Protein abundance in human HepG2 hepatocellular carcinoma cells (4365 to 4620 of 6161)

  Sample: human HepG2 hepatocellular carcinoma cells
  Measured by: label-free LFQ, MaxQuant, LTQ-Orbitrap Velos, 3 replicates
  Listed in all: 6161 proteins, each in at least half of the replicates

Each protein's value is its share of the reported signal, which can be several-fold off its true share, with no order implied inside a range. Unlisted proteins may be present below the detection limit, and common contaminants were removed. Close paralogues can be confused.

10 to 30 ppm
gene	protein_name
AAK1	AP2-associated protein kinase 1
ACSL6	Long-chain-fatty-acid--CoA ligase 6
ACTR5	Actin-related protein 5
ADCK1	AarF domain-containing protein kinase 1
AFF4	AF4/FMR2 family member 4
AFTPH	Aftiphilin
AKT2	RAC-beta serine/threonine-protein kinase
ANAPC2	Anaphase-promoting complex subunit 2
ARHGEF18	Rho guanine nucleotide exchange factor 18
ARMC9	LisH domain-containing protein ARMC9
ATP11C	Phospholipid-transporting ATPase IG
B4DN31	Chitinase domain-containing protein 1
B4GALT1	Beta-1,4-galactosyltransferase 1
BRD2	Bromodomain-containing protein 2
CACTIN	Splicing factor Cactin
CAMSAP1	Calmodulin-regulated spectrin-associated protein 1
CCDC91	Coiled-coil domain-containing protein 91
CDC42EP1	Cdc42 effector protein 1
CLSPN	Claspin
CNPY4	Protein canopy homolog 4
COA1	Cytochrome c oxidase assembly factor 1 homolog
DCAKD	Dephospho-CoA kinase domain-containing protein
DIPK2A	Divergent protein kinase domain 2A
DTNB	Dystrobrevin beta
DYRK1A	Dual specificity tyrosine-phosphorylation-regulated kinase 1A
ECE2	Endothelin-converting enzyme 2
ENDOG	Endonuclease G, mitochondrial
ENPP3	Ectonucleotide pyrophosphatase/phosphodiesterase family member 3
ERBIN	Erbin
FARP2	FERM, ARHGEF and pleckstrin domain-containing protein 2
FGFR4	Fibroblast growth factor receptor 4
FHIT	Bis(5'-adenosyl)-triphosphatase
GEMIN6	Gem-associated protein 6
HINT3	Adenosine 5'-monophosphoramidase HINT3
KATNA1	Katanin p60 ATPase-containing subunit A1
KIF20B	Kinesin-like protein KIF20B
KLB	Beta-klotho
LUZP1	Leucine zipper protein 1
MAK16	Protein MAK16 homolog
MCM3AP	Germinal-center associated nuclear protein
MED12	Mediator of RNA polymerase II transcription subunit 12
MED9	Mediator of RNA polymerase II transcription subunit 9
MEN1	Menin
MLLT1	Protein ENL
MPV17	Mitochondrial inner membrane protein Mpv17
MSRB2	Methionine-R-sulfoxide reductase B2, mitochondrial
NAA35	N-alpha-acetyltransferase 35, NatC auxiliary subunit
NMNAT1	Nicotinamide/nicotinic acid mononucleotide adenylyltransferase 1
NSMAF	Protein FAN
PATJ	InaD-like protein
PDRG1	p53 and DNA damage-regulated protein 1
PHF1	PHD finger protein 1
PIGK	GPI-anchor transamidase
POLE	DNA polymerase epsilon catalytic subunit A
PTK2B	Protein-tyrosine kinase 2-beta
PTPRA	Receptor-type tyrosine-protein phosphatase alpha
PUS3	tRNA pseudouridine(38/39) synthase
QTRT1	Queuine tRNA-ribosyltransferase catalytic subunit 1
RAB5A	Ras-related protein Rab-5A
RABL3	Rab-like protein 3
RPAP1	RNA polymerase II-associated protein 1
RSBN1L	Lysine-specific demethylase RSBN1L
SCAI	Protein SCAI
SLBP	Histone RNA hairpin-binding protein
SLC7A11	Cystine/glutamate transporter
STX16	Syntaxin-16
SYNRG	Synergin gamma
TDRD7	Tudor domain-containing protein 7
TELO2	Telomere length regulation protein TEL2 homolog
TMEM63B	Mechanosensitive cation channel TMEM63B
TMEM68	DGAT1/2-independent enzyme synthesizing storage lipids
TRAPPC1	Trafficking protein particle complex subunit 1
TUBA8	Tubulin alpha-8 chain
UBE2Q1	Ubiquitin-conjugating enzyme E2 Q1
ZNF346	Zinc finger protein 346

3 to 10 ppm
gene_name	protein_name
ABITRAM	Protein Abitram
ACAP2	Arf-GAP with coiled-coil, ANK repeat and PH domain-containing protein 2
ADAM9	Disintegrin and metalloproteinase domain-containing protein 9
ADGRG6	Adhesion G-protein coupled receptor G6
ANKRD11	Ankyrin repeat domain-containing protein 11
APPL2	DCC-interacting protein 13-beta
APTX	Aprataxin
ATP2C1	Calcium-transporting ATPase type 2C member 1
BAK1	Bcl-2 homologous antagonist/killer
BRMS1L	Breast cancer metastasis-suppressor 1-like protein
C2	Complement C2
C9J0X9	
C9orf78	Splicing factor C9orf78
CABIN1	Calcineurin-binding protein cabin-1
CALCOCO2	Calcium-binding and coiled-coil domain-containing protein 2
CC2D1A	Coiled-coil and C2 domain-containing protein 1A
CCDC9	Coiled-coil domain-containing protein 9
CCNB1	G2/mitotic-specific cyclin-B1
CD151	CD151 antigen
CD81	CD81 antigen
CDC34	Ubiquitin-conjugating enzyme E2 R1
CDK13	Cyclin-dependent kinase 13
CHCHD2/CHCHD2P9	Coiled-coil-helix-coiled-coil-helix domain-containing protein 2
CHD6	Chromodomain-helicase-DNA-binding protein 6
CHMP1B	Charged multivesicular body protein 1b
CNOT11	CCR4-NOT transcription complex subunit 11
COMMD10	COMM domain-containing protein 10
CRABP2	Cellular retinoic acid-binding protein 2
CRELD1	Protein disulfide isomerase CRELD1
CSNK1G3	Casein kinase I isoform gamma-3
CXorf38	Uncharacterized protein CXorf38
CYB5R4	Cytochrome b5 reductase 4
DCP2	m7GpppN-mRNA hydrolase
DDAH2	Putative hydrolase DDAH2
DENND4A	C-myc promoter-binding protein
DHFR	Dihydrofolate reductase
DHX35	Probable ATP-dependent RNA helicase DHX35
DPH1	2-(3-amino-3-carboxypropyl)histidine synthase subunit 1
EHBP1L1	EH domain-binding protein 1-like protein 1
EXTL2	Exostosin-like 2
FAM98C	Protein FAM98C
FANCI	Fanconi anemia group I protein
FBXL20	F-box/LRR-repeat protein 20
FRMD8	FERM domain-containing protein 8
FRY	Protein furry homolog
FXR2	RNA-binding protein FXR2
GNB1L	Guanine nucleotide-binding protein subunit beta-like protein 1
GRB10	Growth factor receptor-bound protein 10
GSE1	Genetic suppressor element 1
GSK3A	Glycogen synthase kinase-3 alpha
GTF2H4	General transcription factor IIH subunit 4
HDAC8	Histone deacetylase 8
HID1	Protein HID1
HMG20A	High mobility group protein 20A
HMGN1	Non-histone chromosomal protein HMG-14
HPF1	Histone PARylation factor 1
HSPB8	Heat shock protein beta-8
IFIT5	Interferon-induced protein with tetratricopeptide repeats 5
IGSF1	Immunoglobulin superfamily member 1
IKBKB	Inhibitor of nuclear factor kappa-B kinase subunit beta
INTS10	Integrator complex subunit 10
INTS5	Integrator complex subunit 5
IRAK4	Interleukin-1 receptor-associated kinase 4
ITGB5	Integrin beta-5
KDM2B	Lysine-specific demethylase 2B
KDM4A	Lysine-specific demethylase 4A
KIF22	Kinesin-like protein KIF22
KIFC3	Kinesin-like protein KIFC3
KMT2D	Histone-lysine N-methyltransferase 2D
LARP4B	La-related protein 4B
LRRC20	Leucine-rich repeat-containing protein 20
LYSMD2	LysM and putative peptidoglycan-binding domain-containing protein 2
MAN2B2	Epididymis-specific alpha-mannosidase
MAP4K3	Mitogen-activated protein kinase kinase kinase kinase 3
MARCHF6	E3 ubiquitin-protein ligase MARCHF6
MCRS1	Microspherule protein 1
MED15	Mediator of RNA polymerase II transcription subunit 15
MED22	Mediator of RNA polymerase II transcription subunit 22
MLST8	Target of rapamycin complex subunit LST8
MORF4L2	Mortality factor 4-like protein 2
MOSPD2	Motile sperm domain-containing protein 2
MRM3	rRNA methyltransferase 3, mitochondrial
MRPL57	Large ribosomal subunit protein mL63
MTA3	Metastasis-associated protein MTA3
MTF2	Metal-response element-binding transcription factor 2
MTFMT	Methionyl-tRNA formyltransferase, mitochondrial
MTHFR	Methylenetetrahydrofolate reductase (NADPH)
MUL1	Mitochondrial ubiquitin ligase activator of NFKB 1
NDOR1	NADPH-dependent diflavin oxidoreductase 1
NDUFA3	NADH dehydrogenase [ubiquinone] 1 alpha subcomplex subunit 3
NDUFA4L2	NADH dehydrogenase [ubiquinone] 1 alpha subcomplex subunit 4-like 2
NDUFAF6	NADH dehydrogenase (ubiquinone) complex I, assembly factor 6
NHEJ1	Non-homologous end-joining factor 1
NINJ1	Ninjurin-1
NME7	Nucleoside diphosphate kinase homolog 7
NOL4L	Nucleolar protein 4-like
NOM1	Nucleolar MIF4G domain-containing protein 1
NUDCD2	NudC domain-containing protein 2
NUDT16	U8 snoRNA-decapping enzyme
OARD1	ADP-ribose glycohydrolase OARD1
OPTN	Optineurin
ORC2	Origin recognition complex subunit 2
OSGEPL1	tRNA N6-adenosine threonylcarbamoyltransferase, mitochondrial
OXNAD1	Oxidoreductase NAD-binding domain-containing protein 1
PARG	Poly(ADP-ribose) glycohydrolase
PATL1	Protein PAT1 homolog 1
PCBD2	Pterin-4-alpha-carbinolamine dehydratase 2
PDCD7	Programmed cell death protein 7
PDCL	Phosducin-like protein
PHF2	Lysine-specific demethylase PHF2
PHKA2	Phosphorylase b kinase regulatory subunit alpha, liver isoform
PLEKHA6	Pleckstrin homology domain-containing family A member 6
PLEKHF2	Pleckstrin homology domain-containing family F member 2
PNMA2	Paraneoplastic antigen Ma2
POLR2I	DNA-directed RNA polymerase II subunit RPB9
POLR3H	DNA-directed RNA polymerase III subunit RPC8
POMK	Protein O-mannose kinase
POU2F1	POU domain, class 2, transcription factor 1
PPHLN1	Periphilin-1
PPP1R21	Protein phosphatase 1 regulatory subunit 21
PTDSS2	Phosphatidylserine synthase 2
PTMA	Prothymosin alpha
PTPN6	Tyrosine-protein phosphatase non-receptor type 6
PTPN7	Tyrosine-protein phosphatase non-receptor type 7
PTPRG	Receptor-type tyrosine-protein phosphatase gamma
RAB33B	Ras-related protein Rab-33B
RBM6	RNA-binding protein 6
RFX1	MHC class II regulatory factor RFX1
RINT1	RAD50-interacting protein 1
RIPOR1	Rho family-interacting cell polarization regulator 1
RNF25	E3 ubiquitin-protein ligase RNF25
ROMO1	Reactive oxygen species modulator 1
RXRB	Retinoic acid receptor RXR-beta
SERPINE2	Glia-derived nexin
SIRT2	NAD-dependent protein deacetylase sirtuin-2
SKA3	Spindle and kinetochore-associated protein 3
SLC23A2	Solute carrier family 23 member 2
SLC38A9	Neutral amino acid transporter 9
SLTM	SAFB-like transcription modulator
SLU7	Pre-mRNA-splicing factor SLU7
SLX9	Ribosome biogenesis protein SLX9 homolog
SNX24	Sorting nexin-24
SPNS1	Protein spinster homolog 1
SRGAP2	SLIT-ROBO Rho GTPase-activating protein 2
SUMF1	Formylglycine-generating enzyme
TAF9	Transcription initiation factor TFIID subunit 9
TAOK1	Serine/threonine-protein kinase TAO1
TCIRG1	V-type proton ATPase 116 kDa subunit a 3
TDP2	Tyrosyl-DNA phosphodiesterase 2
TEFM	Transcription elongation factor, mitochondrial
TENT4B	Terminal nucleotidyltransferase 4B
TGOLN2	Trans-Golgi network integral membrane protein 2
TIMELESS	Protein timeless homolog
TIMM8B	Mitochondrial import inner membrane translocase subunit Tim8 B
TK1	Thymidine kinase, cytosolic
TMED8	Protein TMED8
TMEM168	Transmembrane protein 168
TMEM223	Transmembrane protein 223
TMEM263	Transmembrane protein 263
TOMM40L	Mitochondrial import receptor subunit TOM40B
TOR3A	Torsin-3A
TSC1	Hamartin
TSEN2	tRNA-splicing endonuclease subunit Sen2
UBE2B	Ubiquitin-conjugating enzyme E2 B
UBE2C	Ubiquitin-conjugating enzyme E2 C
UBE2T	Ubiquitin-conjugating enzyme E2 T
UBR3	E3 ubiquitin-protein ligase UBR3
URI1	Unconventional prefoldin RPB5 interactor 1
USP13	Ubiquitin carboxyl-terminal hydrolase 13
USP6NL	USP6 N-terminal-like protein
VTI1A	Vesicle transport through interaction with t-SNAREs homolog 1A
VTI1B	Vesicle transport through interaction with t-SNAREs homolog 1B
WASF2	Actin-binding protein WASF2
WDHD1	WD repeat and HMG-box DNA-binding protein 1
WDR91	WD repeat-containing protein 91
XRCC1	DNA repair protein XRCC1
XXYLT1	Xyloside xylosyltransferase 1
YIPF3	Protein YIPF3
YIPF4	Protein YIPF4
YRDC	Threonylcarbamoyl-AMP synthase
ZFAND1	AN1-type zinc finger protein 1